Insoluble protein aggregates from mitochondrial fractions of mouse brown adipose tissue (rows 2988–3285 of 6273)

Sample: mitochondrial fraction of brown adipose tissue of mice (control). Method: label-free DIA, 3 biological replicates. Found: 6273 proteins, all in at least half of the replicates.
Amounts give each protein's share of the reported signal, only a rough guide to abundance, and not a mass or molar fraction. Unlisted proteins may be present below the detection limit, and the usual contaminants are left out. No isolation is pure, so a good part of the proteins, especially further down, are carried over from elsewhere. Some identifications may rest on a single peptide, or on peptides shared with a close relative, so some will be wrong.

| Rank | Gene | Share (ppm) | Detected in |
| --- | --- | --- | --- |
| 2988 | Tppp | 20 | 3/3 |
| 2989 | Fgfrl1 | 20 | 3/3 |
| 2990 | Snrpa | 20 | 3/3 |
| 2991 | Pfdn2 | 20 | 3/3 |
| 2992 | Slc9a6 | 20 | 3/3 |
| 2993 | Gng2 | 20 | 3/3 |
| 2994 | Clec2d | 20 | 3/3 |
| 2995 | Mterf2 | 20 | 3/3 |
| 2996 | Cds2 | 20 | 3/3 |
| 2997 | Secisbp2l | 20 | 3/3 |
| 2998 | Ighg3 | 20 | 3/3 |
| 2999 | Cnot2 | 19 | 3/3 |
| 3000 | Arhgap26 | 19 | 3/3 |
| 3001 | Man2c1 | 19 | 3/3 |
| 3002 | Cped1 | 19 | 3/3 |
| 3003 | Lasp1 | 19 | 3/3 |
| 3004 | Derl2 | 19 | 3/3 |
| 3005 | Cox14 | 19 | 3/3 |
| 3006 | Ppil4 | 19 | 3/3 |
| 3007 | Lta4h | 19 | 3/3 |
| 3008 | Abca2 | 19 | 3/3 |
| 3009 | Wdr45 | 19 | 3/3 |
| 3010 | Higd2a | 19 | 3/3 |
| 3011 | Psmd4 | 19 | 3/3 |
| 3012 | Rgs7 | 19 | 3/3 |
| 3013 | Cryzl2 | 19 | 3/3 |
| 3014 | Art4 | 19 | 3/3 |
| 3015 | Gcat | 19 | 3/3 |
| 3016 | Cnot9 | 19 | 3/3 |
| 3017 | Caskin2 | 19 | 3/3 |
| 3018 | Gpld1 | 19 | 3/3 |
| 3019 | Gpaa1 | 19 | 3/3 |
| 3020 | Gspt2 | 19 | 3/3 |
| 3021 | Tars1 | 19 | 3/3 |
| 3022 | Smarca4 | 19 | 3/3 |
| 3023 | Hbb-b2 | 19 | 2/3 |
| 3024 | Heatr3 | 19 | 3/3 |
| 3025 | Rapgef1 | 19 | 3/3 |
| 3026 | Bet1l | 19 | 3/3 |
| 3027 | Washc5 | 19 | 3/3 |
| 3028 | Polg2 | 19 | 3/3 |
| 3029 | Mgst2 | 19 | 2/3 |
| 3030 | Akap10 | 19 | 3/3 |
| 3031 | Prelid3b | 19 | 3/3 |
| 3032 | Anks1a | 19 | 3/3 |
| 3033 | Araf | 19 | 3/3 |
| 3034 | Atic | 19 | 3/3 |
| 3035 | Rabgap1 | 19 | 3/3 |
| 3036 | Calcoco1 | 19 | 3/3 |
| 3037 | Hsd17b11 | 19 | 3/3 |
| 3038 | Rheb | 19 | 3/3 |
| 3039 | Pip5k1a | 19 | 3/3 |
| 3040 | Podxl | 19 | 3/3 |
| 3041 | Tnpo3 | 19 | 3/3 |
| 3042 | Ubap1 | 19 | 3/3 |
| 3043 | Tjp2 | 19 | 3/3 |
| 3044 | Smpdl3b | 19 | 3/3 |
| 3045 | Mcub | 19 | 3/3 |
| 3046 | Nit1 | 19 | 3/3 |
| 3047 | Shoc2 | 19 | 3/3 |
| 3048 | Palld | 19 | 3/3 |
| 3049 | Txndc15 | 19 | 3/3 |
| 3050 | Kif3a | 19 | 3/3 |
| 3051 | Bicd2 | 19 | 3/3 |
| 3052 | Nup214 | 19 | 3/3 |
| 3053 | Septin4 | 19 | 3/3 |
| 3054 | Ciao2a | 19 | 3/3 |
| 3055 | Prps1 | 19 | 3/3 |
| 3056 | Csrp1 | 19 | 3/3 |
| 3057 | Tra2b | 19 | 3/3 |
| 3058 | Cox4i2 | 19 | 3/3 |
| 3059 | Washc2 | 19 | 3/3 |
| 3060 | Hexb | 19 | 3/3 |
| 3061 | Szt2 | 19 | 3/3 |
| 3062 | Parp16 | 19 | 3/3 |
| 3063 | Mtif3 | 19 | 3/3 |
| 3064 | Rnf11 | 19 | 3/3 |
| 3065 | Myom2 | 19 | 3/3 |
| 3066 | Vps33b | 19 | 3/3 |
| 3067 | Numbl | 19 | 3/3 |
| 3068 | Rap2c | 19 | 3/3 |
| 3069 | Borcs8 | 19 | 3/3 |
| 3070 | Eif2d | 19 | 3/3 |
| 3071 | Tmx4 | 19 | 3/3 |
| 3072 | Rab23 | 19 | 3/3 |
| 3073 | Bche | 19 | 3/3 |
| 3074 | Kdr | 19 | 3/3 |
| 3075 | Ddx28 | 19 | 3/3 |
| 3076 | Sfxn4 | 19 | 3/3 |
| 3077 | Arl6ip1 | 19 | 3/3 |
| 3078 | Lpgat1 | 19 | 3/3 |
| 3079 | Fkbp9 | 19 | 3/3 |
| 3080 | Slc25a17 | 19 | 3/3 |
| 3081 | Mpdz | 19 | 3/3 |
| 3082 | Hprt1 | 19 | 3/3 |
| 3083 | Denr | 19 | 3/3 |
| 3084 | Arl1 | 19 | 3/3 |
| 3085 | Lrrc25 | 19 | 3/3 |
| 3086 | Cog2 | 19 | 3/3 |
| 3087 | Cyp2b10 | 19 | 3/3 |
| 3088 | Chmp1b1 | 19 | 3/3 |
| 3089 | Eif4e2 | 19 | 3/3 |
| 3090 | Cblb | 19 | 3/3 |
| 3091 | Slc2a5 | 19 | 3/3 |
| 3092 | Csk | 19 | 3/3 |
| 3093 | Tmem9b | 19 | 3/3 |
| 3094 | Bst2 | 19 | 3/3 |
| 3095 | Eif4b | 19 | 3/3 |
| 3096 | Pik3c2a | 18 | 3/3 |
| 3097 | Cdc42bpb | 18 | 3/3 |
| 3098 | Nudt6 | 18 | 3/3 |
| 3099 | Rnaset2a/Rnaset2b | 18 | 3/3 |
| 3100 | Plcd1 | 18 | 3/3 |
| 3101 | Gid8 | 18 | 3/3 |
| 3102 | Dock1 | 18 | 3/3 |
| 3103 | Kct2 | 18 | 3/3 |
| 3104 | Ccdc134 | 18 | 3/3 |
| 3105 | Lims1 | 18 | 3/3 |
| 3106 | Afap1 | 18 | 3/3 |
| 3107 | Arl10 | 18 | 3/3 |
| 3108 | Get4 | 18 | 3/3 |
| 3109 | Nek7 | 18 | 3/3 |
| 3110 | Aven | 18 | 3/3 |
| 3111 | Ankrd17 | 18 | 3/3 |
| 3112 | Pdlim5 | 18 | 3/3 |
| 3113 | Wnk1 | 18 | 3/3 |
| 3114 | Scn7a | 18 | 3/3 |
| 3115 | Ubl4a | 18 | 3/3 |
| 3116 | Hspb8 | 18 | 3/3 |
| 3117 | Arhgef18 | 18 | 3/3 |
| 3118 | Agfg1 | 18 | 3/3 |
| 3119 | Jph1 | 18 | 3/3 |
| 3120 | St3gal6 | 18 | 3/3 |
| 3121 | Ubxn4 | 18 | 3/3 |
| 3122 | R3hdm1 | 18 | 3/3 |
| 3123 | Rhbdd2 | 18 | 3/3 |
| 3124 | Eepd1 | 18 | 3/3 |
| 3125 | Prpf19 | 18 | 3/3 |
| 3126 | Smdt1 | 18 | 3/3 |
| 3127 | Cdk11b | 18 | 3/3 |
| 3128 | Ngrn | 18 | 3/3 |
| 3129 | Padi2 | 18 | 3/3 |
| 3130 | Lims2 | 18 | 3/3 |
| 3131 | Trip11 | 18 | 3/3 |
| 3132 | Adk | 18 | 3/3 |
| 3133 | Rbm3 | 18 | 3/3 |
| 3134 | Mturn | 18 | 3/3 |
| 3135 | Ube2fb/Ube2f | 18 | 3/3 |
| 3136 | Cyp2j6 | 18 | 3/3 |
| 3137 | Aimp2 | 18 | 3/3 |
| 3138 | Oma1 | 18 | 3/3 |
| 3139 | Tarbp2 | 18 | 3/3 |
| 3140 | Lipa | 18 | 3/3 |
| 3141 | Map1lc3b | 18 | 3/3 |
| 3142 | Hmox1 | 18 | 3/3 |
| 3143 | Eno3 | 18 | 3/3 |
| 3144 | Neb | 18 | 3/3 |
| 3145 | Cald1 | 18 | 3/3 |
| 3146 | Tmem14c | 18 | 3/3 |
| 3147 | Trim25 | 18 | 3/3 |
| 3148 | Srsf7 | 18 | 3/3 |
| 3149 | Cnot3 | 18 | 3/3 |
| 3150 | Vars2 | 18 | 3/3 |
| 3151 | Itga6 | 18 | 3/3 |
| 3152 | Arsa | 18 | 3/3 |
| 3153 | Git2 | 18 | 3/3 |
| 3154 | Polg | 18 | 3/3 |
| 3155 | Fbxo6 | 18 | 3/3 |
| 3156 | Epb41l5 | 18 | 3/3 |
| 3157 | Eif4e | 18 | 3/3 |
| 3158 | Mgl2 | 18 | 3/3 |
| 3159 | Filip1l | 18 | 3/3 |
| 3160 | Pafah1b2 | 18 | 3/3 |
| 3161 | Cox10 | 18 | 3/3 |
| 3162 | Cnrip1 | 18 | 3/3 |
| 3163 | Tap2 | 18 | 3/3 |
| 3164 | Pde4dip | 18 | 3/3 |
| 3165 | Tex9 | 18 | 3/3 |
| 3166 | Rcc1l | 18 | 3/3 |
| 3167 | Prkaca | 18 | 3/3 |
| 3168 | Ptp4a2 | 18 | 3/3 |
| 3169 | Rbm25 | 18 | 3/3 |
| 3170 | Ep300/Crebbp | 18 | 3/3 |
| 3171 | Tinagl1 | 18 | 3/3 |
| 3172 | Fryl | 18 | 3/3 |
| 3173 | Pdcd4 | 18 | 3/3 |
| 3174 | Psma3 | 18 | 3/3 |
| 3175 | Wbp2 | 18 | 3/3 |
| 3176 | Fez2 | 18 | 3/3 |
| 3177 | Rnps1 | 18 | 3/3 |
| 3178 | Safb | 18 | 3/3 |
| 3179 | Psmd1 | 18 | 3/3 |
| 3180 | Tbc1d24 | 18 | 3/3 |
| 3181 | Taok1 | 18 | 3/3 |
| 3182 | Nars1 | 18 | 3/3 |
| 3183 | Arhgap24 | 18 | 3/3 |
| 3184 | Strn | 18 | 3/3 |
| 3185 | Synpo2 | 18 | 3/3 |
| 3186 | Prkag2 | 18 | 3/3 |
| 3187 | Ubp1 | 18 | 3/3 |
| 3188 | Rigi | 18 | 3/3 |
| 3189 | Msrb2 | 18 | 3/3 |
| 3190 | Arpc1a | 18 | 3/3 |
| 3191 | Prrg3 | 18 | 3/3 |
| 3192 | Rwdd4 | 18 | 3/3 |
| 3193 | Nid2 | 18 | 3/3 |
| 3194 | Rnf20 | 18 | 3/3 |
| 3195 | Lmtk2 | 18 | 3/3 |
| 3196 | Fcer2 | 18 | 2/3 |
| 3197 | Rab3a | 18 | 3/3 |
| 3198 | Sun2 | 18 | 3/3 |
| 3199 | Xrn1 | 18 | 3/3 |
| 3200 | Stk4 | 18 | 3/3 |
| 3201 | Sorl1 | 17 | 3/3 |
| 3202 | Ddx19a | 17 | 3/3 |
| 3203 | Sf3a3 | 17 | 3/3 |
| 3204 | Cops4 | 17 | 3/3 |
| 3205 | Micu2 | 17 | 3/3 |
| 3206 | Itga5 | 17 | 3/3 |
| 3207 | Selenoi | 17 | 3/3 |
| 3208 | Sec13 | 17 | 3/3 |
| 3209 | Tomm7 | 17 | 3/3 |
| 3210 | Slc39a10 | 17 | 3/3 |
| 3211 | Col5a1 | 17 | 3/3 |
| 3212 | Hdgfl2 | 17 | 3/3 |
| 3213 | Hectd3 | 17 | 3/3 |
| 3214 | Trip12 | 17 | 3/3 |
| 3215 | Tspan9 | 17 | 3/3 |
| 3216 | Fdx2 | 17 | 3/3 |
| 3217 | Stk3 | 17 | 3/3 |
| 3218 | Mtmr10 | 17 | 3/3 |
| 3219 | Eif2ak2 | 17 | 3/3 |
| 3220 | Cand2 | 17 | 3/3 |
| 3221 | Plekha1 | 17 | 3/3 |
| 3222 | Nup155 | 17 | 3/3 |
| 3223 | Ndrg1 | 17 | 3/3 |
| 3224 | Mmrn1 | 17 | 3/3 |
| 3225 | Gas1 | 17 | 3/3 |
| 3226 | Nfia | 17 | 3/3 |
| 3227 | Niban2 | 17 | 3/3 |
| 3228 | Tmem62 | 17 | 3/3 |
| 3229 | Otud6b | 17 | 3/3 |
| 3230 | Kctd5 | 17 | 3/3 |
| 3231 | Ddx46 | 17 | 3/3 |
| 3232 | Eif4a3 | 17 | 3/3 |
| 3233 | Dnajb4 | 17 | 3/3 |
| 3234 | Ube2r2 | 17 | 3/3 |
| 3235 | Ankib1 | 17 | 3/3 |
| 3236 | Mtres1 | 17 | 3/3 |
| 3237 | Vps29 | 17 | 3/3 |
| 3238 | Gkap1 | 17 | 3/3 |
| 3239 | P2rx5 | 17 | 3/3 |
| 3240 | Ptges | 17 | 3/3 |
| 3241 | Dgkd | 17 | 3/3 |
| 3242 | Nckipsd | 17 | 3/3 |
| 3243 | Slc43a2 | 17 | 3/3 |
| 3244 | Me2 | 17 | 3/3 |
| 3245 | Ptk2 | 17 | 3/3 |
| 3246 | Dhrs3 | 17 | 3/3 |
| 3247 | Homer1 | 17 | 3/3 |
| 3248 | Sh3pxd2a | 17 | 3/3 |
| 3249 | Ppp3ca | 17 | 3/3 |
| 3250 | Mpzl2 | 17 | 3/3 |
| 3251 | Ppp1r21 | 17 | 3/3 |
| 3252 | Xpo1 | 17 | 3/3 |
| 3253 | Efhd2 | 17 | 3/3 |
| 3254 | Uqcc4 | 17 | 3/3 |
| 3255 | Sirpa | 17 | 3/3 |
| 3256 | Rbms2 | 17 | 3/3 |
| 3257 | Mapre1 | 17 | 3/3 |
| 3258 | Cops8 | 17 | 3/3 |
| 3259 | Cars2 | 17 | 3/3 |
| 3260 | Naa50 | 17 | 3/3 |
| 3261 | Manf | 17 | 3/3 |
| 3262 | Apeh | 17 | 3/3 |
| 3263 | Ceacam1 | 17 | 3/3 |
| 3264 | Twnk | 17 | 3/3 |
| 3265 | Serpinf2 | 17 | 3/3 |
| 3266 | Tanc1 | 17 | 3/3 |
| 3267 | Gmfb | 17 | 3/3 |
| 3268 | Psmd8 | 17 | 3/3 |
| 3269 | Vps53 | 17 | 3/3 |
| 3270 | Spast | 17 | 3/3 |
| 3271 | Fkbp3 | 17 | 3/3 |
| 3272 | Ighg1 | 17 | 3/3 |
| 3273 | Iqsec1 | 17 | 3/3 |
| 3274 | Tnfaip8l2 | 17 | 3/3 |
| 3275 | Depdc5 | 17 | 3/3 |
| 3276 | Pex11b | 17 | 3/3 |
| 3277 | Pgk2 | 17 | 3/3 |
| 3278 | Hscb | 17 | 3/3 |
| 3279 | Nrp2 | 17 | 3/3 |
| 3280 | Ago2 | 17 | 3/3 |
| 3281 | Pcolce | 17 | 3/3 |
| 3282 | Gfod2 | 17 | 3/3 |
| 3283 | Dhrs13 | 17 | 3/3 |
| 3284 | Arhgap30 | 17 | 3/3 |
| 3285 | Rnf25 | 17 | 3/3 |